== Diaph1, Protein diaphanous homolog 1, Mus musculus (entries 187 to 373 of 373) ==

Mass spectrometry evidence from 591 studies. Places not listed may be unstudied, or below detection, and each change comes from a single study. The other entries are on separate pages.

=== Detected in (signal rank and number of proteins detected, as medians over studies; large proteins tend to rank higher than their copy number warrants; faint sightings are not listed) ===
GT1-7 cells; #1700 of 3700 (1 study)
pancreatic islets; #2300 of 7200 (4 studies, 1900 to 2800)
tenocytes; #2200 of 6200 (1 study)
glomerulus; #2200 of 6100 (3 studies, 2000 to 4000)
embryonic fibroblasts; #2200 of 6400 (21 studies, middle half 1200 to 2700)
brain; #2200 of 5900 (28 studies, middle half 1600 to 3000)
nucleus pulposus; #1800 of 4300 (1 study)
saliva; #1500 of 2700 (1 study)
hippocampus; #2100 of 5100 (26 studies, middle half 1400 to 2600)
tendon; #1700 of 3600 (1 study)
skeletal muscle fibers; #1200 of 1800 (1 study)
J774A.1 cells; #2200 of 5900 (1 study)
podocytes; #2100 of 5500 (2 studies, 2100 to 2200)
tibialis anterior muscle; #1500 of 2800 (1 study)
intestinal organoids; #2000 of 4600 (3 studies, 1700 to 2300)
sciatic nerve; #2400 of 6700 (4 studies, 1600 to 3300)
Paneth cells (Mus musculus with Salmonella enterica); #2000 of 4600 (1 study)
BMA3.1A7 cells; #2200 of 5500 (1 study)
midbrain; #2100 of 5100 (1 study)
striatum; #2200 of 5700 (7 studies, 710 to 3600)
granulosa cells; #1700 of 3200 (1 study)
colon (Mus musculus with Citrobacter rodentium); #2100 of 4700 (1 study)
Paneth cells; #2100 of 4600 (1 study)
aorta; #2000 of 4400 (3 studies, 450 to 2300)
pancreatic cancer cells; #2600 of 7100 (1 study)
subcutaneous adipose tissue; #2400 of 6200 (2 studies, 2300 to 2500)
right atrium; #2300 of 5500 (2 studies, 2000 to 2500)
dentate gyrus; #2100 of 4700 (1 study)
bEnd.3 cells; #2300 of 5300 (2 studies, 1500 to 3000)
kidney; #2400 of 5800 (18 studies, middle half 1800 to 2800)
sperm; #2100 of 4600 (2 studies, 1600 to 2600)
small intestine epithelium; #2000 of 4200 (2 studies, 2000 to 2100)
Hoxb8 progenitor cells; #2200 of 4800 (1 study)
lens fiber cells; #1500 of 2400 (1 study)
mIMCD-3 cells; #2300 of 5100 (2 studies, 2000 to 2600)
back skin; #1900 of 3600 (1 study)
neocortex; #2300 of 5100 (1 study)
cortical neurons; #2500 of 5800 (6 studies, 830 to 3300)
hippocampal neurons; #2800 of 7300 (2 studies, 2700 to 2800)
spermatocytes; #2700 of 7000 (1 study)
medial prefrontal cortex; #1600 of 2400 (1 study)
MPC3 cells; #1700 of 2500 (1 study)
small cell lung cancer cells; #2500 of 5700 (1 study)
reprogrammed hepatocytes; #2100 of 3800 (1 study)
cerebellum; #2800 of 6600 (5 studies, 920 to 3200)
subcutaneous white adipose tissue; #2700 of 6100 (3 studies, 2400 to 3700)
skin; #1800 of 2700 (3 studies, 1500 to 2900)
heart; #2400 of 4700 (13 studies, middle half 2100 to 3100)
MEF cells; #2500 of 5100 (1 study)
spermatogonia; #2700 of 5900 (2 studies, 2400 to 3000)
cerebrospinal fluid; #1900 of 2800 (1 study)
retinal progenitor cells; #2400 of 4700 (1 study)
left atrium; #2600 of 5300 (2 studies, 2300 to 2800)
Hepa 1-6 cells; #3100 of 7800 (1 study)
astrocytes; #3000 of 6800 (2 studies, 2300 to 3700)
forepaw; #2100 of 3500 (1 study)
cardiomyocytes; #2800 of 5800 (2 studies, 2100 to 3400)
right ventricle; #2600 of 5100 (1 study)
embryonic cerebral cortex; #2900 of 6200 (2 studies, 2800 to 2900)
left ventricle; #2600 of 4900 (3 studies, 2500 to 3200)
kidney tubules; #2900 of 6100 (2 studies, 2300 to 3400)
primary myoblasts; #2900 of 6000 (1 study)
dentate gyrus granule cell layer; #2300 of 3700 (1 study)
induced regulatory T cells; #2300 of 3800 (1 study)
primary hepatocytes; #2700 of 4900 (2 studies, 2600 to 2800)
mesangial cells; #2400 of 3500 (1 study)
liver endothelial cells; #2600 of 4100 (1 study)
circle of Willis; #2600 of 4000 (1 study)
C2C12 myotubes; #2500 of 3800 (3 studies, 1600 to 3000)
cortico-hippocampal neurons; #2500 of 3800 (1 study)
brain endothelial cells; #2700 of 4300 (5 studies, 1400 to 3400)
MIN6 cells; #3800 of 8300 (1 study)
nucleus accumbens; #3100 of 5400 (1 study)
Pfa1 cells; #2700 of 4100 (1 study)
ovary; #3600 of 6900 (2 studies, 2700 to 4500)
retina; #3700 of 7300 (3 studies, 1900 to 3900)
testis; #3900 of 7800 (4 studies, 3000 to 5500)
cancer-associated fibroblasts; #3300 of 5500 (1 study)
splenic red pulp macrophages; #3600 of 6400 (1 study)
round spermatids; #3600 of 6100 (2 studies, 3400 to 3700)
microglia; #3600 of 6300 (5 studies, 1600 to 5000)
forebrain excitatory neurons; #3200 of 4700 (1 study)
pancreatic epithelial cells; #3500 of 5400 (1 study)
neural retina; #3800 of 6200 (2 studies, 2600 to 5000)
muscle stem cells; #4200 of 6900 (1 study)
dorsal root ganglion; #4900 of 7900 (3 studies, 2100 to 5400)
mammary xenograft tumor (Homo sapiens with Mus musculus); #5100 of 8100 (1 study)
spinal cord stem cell cultures; #5100 of 7700 (1 study)

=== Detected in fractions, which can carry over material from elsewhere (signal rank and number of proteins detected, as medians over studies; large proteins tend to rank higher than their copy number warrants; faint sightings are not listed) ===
gastrocnemius muscle, soluble fraction; #230 of 4300 (1 study)
blood plasma, extracellular vesicles; #180 of 1500 (1 study)
bone marrow neutrophils, neutrophil extracellular traps; #510 of 4600 (1 study)
lung, nuclear extract; #710 of 7400 (1 study)
bone marrow, cytoplasm; #780 of 7300 (1 study)
lung, extracellular vesicles; #560 of 3600 (1 study)
induced regulatory T cells, cell surface; #460 of 2400 (1 study)
T-cell blasts, T-cell immunological synaptosomes; #560 of 3300 (1 study)
bone marrow neutrophils, neutrophil extracellular traps (Mus musculus with SFTS virus); #640 of 4200 (1 study)
T-cell blasts, exosomes; #580 of 3100 (1 study)
cerebral cortex, synaptoneurosomes; #980 of 8600 (1 study)
embryonic stem cells, nucleus; #710 of 4200 (1 study)
epiblast stem cells, chromatin; #770 of 4000 (1 study)
hippocampus, synaptosomes; #860 of 4800 (1 study)
bone marrow-derived macrophages, phagosomes; #580 of 2100 (1 study)
primary myoblasts, cytoplasm; #800 of 3800 (1 study)
RAW264.7 cells, phagosomes; #690 of 2800 (1 study)
lung, integral membranes; #640 of 2200 (1 study)
liver, nuclear extract; #1100 of 6500 (1 study)
embryonic stem cells, cytosol; #910 of 3300 (1 study)
liver, cytoplasm; #1400 of 6600 (1 study)
brown adipose tissue, mitochondria; #1100 of 4300 (1 study)
gonadal white adipocytes, culture medium; #1500 of 6900 (1 study)
bone marrow, membranes; #1700 of 8500 (1 study)
brain microvessels, microvascular fragments; #1900 of 9100 (1 study)
cerebral cortex, synaptosomes; #1600 of 6400 (2 studies, 960 to 2200)
C2C12 cells, cytoplasm; #1700 of 6900 (1 study)
kidney, nuclear extract; #1900 of 7200 (1 study)
striatum, synaptosomes; #2200 of 7800 (1 study)
hippocampus, cytosol; #2200 of 7800 (1 study)

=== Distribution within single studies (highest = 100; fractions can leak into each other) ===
metaphase II oocytes 100, 4-cell embryo 100, 1-cell embryo 97, 2-cell embryo 94, down to blastocyst 37
liver 100, brain 68, kidney 57
spleen 100, lung 76, thymus 69
4-cell embryo 100, late 2-cell embryo 99, MII oocytes 91, late 1-cell embryo 90, down to blastocyst 44
skeletal muscle 100, muscle-tendon junction 69, tendon 36
cultured microglia 100, BV-2 cells 72, microglia 3
lung 100, bone marrow 81, small intestine 78, spleen 54, down to heart 17
paw skin 100, sciatic nerve 55, dorsal spinal cord 18, dorsal root ganglion 15
fractions of 4T1 cells: large extracellular vesicles 100, 2800 g pellet 85, blebbisomes 62, small extracellular vesicles 50, down to motile vesicles 28

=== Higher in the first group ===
day 3 vs day 0 of reprogramming, CYLD-deficient — mouse embryonic fibroblasts and early iPSC colonies during reprogramming with Yamanaka factors — 1.6x (n=3)
8 weeks high-fat diet vs 8 weeks regular chow — epididymal visceral white adipose tissue of mice — 3x (n=5)
4 weeks high-fat diet then 4 weeks chow vs 8 weeks regular chow — epididymal visceral white adipose tissue of mice — 2.3x (n=5)
medium from Atg7 knockout adipocytes vs medium from wild type adipocytes, both on high-fat diet — medium conditioned for 24 h by gonadal white adipose tissue adipocytes from high-fat-diet-fed mice — 2.3x (n=4)
day 4 neutrophils vs day 0 progenitors, control cells — neutrophils differentiated from mouse Hoxb8 cells for 4 days vs mouse Hoxb8 cell-derived progenitors, before differentiation — 2x (n=3)
Pam3CSK4 (100 ng/mL, 6 h) vs untreated — immortalized bone-marrow-derived macrophages from mice — 1.7x (n=3)
ethanol vs untreated, in wild-type cells — mouse kidney medullary (KM) cells — 1.8x (n=3)
ethanol vs untreated, in Bbs4 knockout cells — mouse kidney medullary (KM) cells — 1.8x (n=3)
high-fat diet, L-NAME and chronic hypoxia vs standard chow diet — left ventricle of adult mice — 1.6x (n=5)
hepatocyte Tsc1 knockout with RagA GTP vs wild type — livers of adult female mice after 24 h fasting — 1.4x (n=4)
old (19-21 months) vs young adult (3-4 months) — liver of mice — 2.6x (n=5)
Neisseria OMVs (50 µg/mL, 24 h) vs PBS — mouse macrophages in culture — 1.6x (n=3)
postnatal day 15 vs day 10 — oocytes isolated from mouse ovaries — 3x (n=6)
IFN-γ activation vs resting — phagosomes isolated from RAW264.7 mouse macrophages — 1.7x (n=3)
Pkp2 conditional knockout vs control — right ventricle of mice — 1.6x (n=5)

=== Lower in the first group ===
trametinib plus nintedanib (7 days) vs untreated — secreted proteins in concentrated culture supernatant of mouse 9091 pancreatic cancer cells — 2.2x (n=3)
anti-IgM + anti-CD40 (40 h) vs naive — B cells purified from lymph nodes of adult C57BL/6 mice — 1.7x (n=3)
blastocyst vs full-grown oocyte — blastocysts from C57BL/6J female x PWK/PhJ male mice, cultured in vitro from 8-cell embryos vs full-grown oocytes of C57BL/6J female mice — 2.2x (n=2)
CYLD-deficient vs wild-type, day 3 of reprogramming — mouse embryonic fibroblasts and early iPSC colonies during reprogramming with Yamanaka factors — 2.1x (n=3)
CYLD-deficient vs wild-type, day 4 of reprogramming — mouse embryonic fibroblasts and early iPSC colonies during reprogramming with Yamanaka factors — 2.3x (n=3)
serum/LIF steady state vs 2iL ground state — mouse E14Tg2a embryonic stem cells — 1.5x (n=3)
COX10 knockout vs wild type — gastrocnemius muscle of adult male mice — 1.6x (n=3)
72 h vs 0 h — mouse embryonic stem cell-derived gastruloids — 1.6x (n=3)
96 h vs 0 h — mouse embryonic stem cell-derived gastruloids — 1.6x (n=3)
120 h vs 0 h — mouse embryonic stem cell-derived gastruloids — 1.6x (n=3)
wild-type Citrobacter rodentium infection vs uninfected — intestinal epithelial cells isolated from the colon of mice — 1.3x (n=2)
4F mini-oocytes (day 21) vs in vivo fully grown oocytes — oocyte-like cells (mini-oocytes) induced in culture from mouse embryonic stem cells vs fully grown oocytes collected from ovaries of mice — 4.2x (n=3)
8F mini-oocytes (day 21) vs in vivo fully grown oocytes — oocyte-like cells (mini-oocytes) induced in culture from mouse embryonic stem cells vs fully grown oocytes collected from ovaries of mice — 4.2x (n=3)
valinomycin vs vehicle — mouse NIH-3T3 fibroblasts — 2x (n=3)
valinomycin with oleic acid vs valinomycin alone — mouse NIH-3T3 fibroblasts — 1.9x (n=3)

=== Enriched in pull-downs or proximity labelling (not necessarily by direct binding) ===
GST-VASP-EVH1 pull-down without inhibitor vs with EVH1 inhibitor ProM — GST-VASP-EVH1 pull-downs from lysates of immature bone marrow-derived dendritic cells (GM-CSF differentiated) of mice — 280x (n=2)
GST-VASP-EVH1 pull-down without inhibitor vs with EVH1 inhibitor ProM, mature DCs — GST-VASP-EVH1 pull-downs from lysates of mature bone marrow-derived dendritic cells (GM-CSF differentiated, 0.2 µg/ml LPS) of mice — 290x (n=2)
anti-mDia1 IP vs control IgG IP in myoblasts — immunoprecipitates from mouse C2C12 myoblasts — 80x (n=3)
PSD95 turboID vs no turboID — streptavidin pull-downs of biotinylated proteins from mouse cortical neurons — quantified only in PSD95 turboID (n=2)
anti-NCAPH2 antibody pull-down vs rabbit IgG control — anti-NCAPH2 antibody (Bethyl A302-276A) pull-downs from mouse E14 embryonic stem cells — 140x (n=4)

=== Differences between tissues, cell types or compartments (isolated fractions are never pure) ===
MoVes vs small EVs — extracellular vesicles from mouse 4T1 breast cancer cells — 1.6x lower (n=3)
MoVes vs large EVs — extracellular vesicles from mouse 4T1 breast cancer cells — 4.1x lower (n=3)
nuclear extract vs cytosolic fraction — fractions of E14 mouse embryonic stem cells — 19x lower (n=2)
BFP-positive vs reporter-negative cells — FACS-sorted cells from mouse embryonic stem cell-derived gastruloids — 2.4x higher (n=3)
kidney vs liver, ZT4 — Mus musculus nuclear extract — 2.1x lower (n=3)
kidney vs liver, ZT7 — Mus musculus nuclear extract — 1.9x lower (n=3)
abscess vs cortex, 4 days post infection — Mus musculus — 3.1x higher (n=3)
liver vs brain — Mus musculus — 1.5x higher (n=2)
liver vs brain — Mus musculus — 1.6x higher (n=2)
lung vs kidney — Mus musculus — quantified only in lung (n=3)
lung vs liver, ZT7 — Mus musculus nuclear extract — 1.6x higher (n=3)
nucleus vs whole cell input — mouse neural stem cells — 1.8x lower (n=4)
pDC vs cDC1 — Mus musculus — 2.3x higher (n=4)
pDC vs cDC2 — Mus musculus — 1.6x higher (n=4)
preCFU-E vs preMegE, both wild type — Mus musculus — 2x lower (n=3)
right atrium vs right ventricle — heart tissue of mice — 1.9x higher (n=3)
TIS vs parental cell lysate — Mus musculus T-cell blasts — 2.4x higher (n=3)
exosomes vs parental cell lysate — Mus musculus T-cell blasts — 3.4x higher (n=3)
TIS vs parental cell lysate — Mus musculus T-cell blasts — 4.4x higher (n=3)
exosomes vs parental cell lysate — Mus musculus T-cell blasts — 2.5x higher (n=3)
tendon vs central muscle — soleus muscle of mice, dissected into parts — 2.7x lower (n=4)
tendon vs muscle-tendon junction — soleus muscle of mice, dissected into parts — 2x lower (n=4)
thymus vs spleen — Mus musculus — 1.7x lower (n=3)

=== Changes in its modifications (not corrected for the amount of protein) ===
S22 phosphorylation (O08808): 4OHT induction of cRAF-ErT2 (2 h) vs non-induced, both with DMSO — Erk1-knockout, Erk2-null mouse embryonic stem cells expressing analogue-sensitive Erk2 Q103A and inducible cRAF-ErT2 — 2.2x higher (n=3)
S22 phosphorylation (O08808): 1-NM-PP1 vs DMSO pretreatment, both with 4OHT induction — Erk1-knockout, Erk2-null mouse embryonic stem cells expressing analogue-sensitive Erk2 Q103A and inducible cRAF-ErT2 — 1.8x lower (n=3)